LOC100811997 Calreticulin, Glycine max

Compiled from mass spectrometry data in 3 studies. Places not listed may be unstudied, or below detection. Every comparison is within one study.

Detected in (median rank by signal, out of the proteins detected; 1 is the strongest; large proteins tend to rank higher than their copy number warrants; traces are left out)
root | rank 580 of 5500 (1 study)
tempeh (microbial community with Glycine max) | rank 540 of 1100 (1 study)

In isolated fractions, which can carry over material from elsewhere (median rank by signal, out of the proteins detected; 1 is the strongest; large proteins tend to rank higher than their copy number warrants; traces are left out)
seed, protein isolate | rank 60 of 220 (1 study)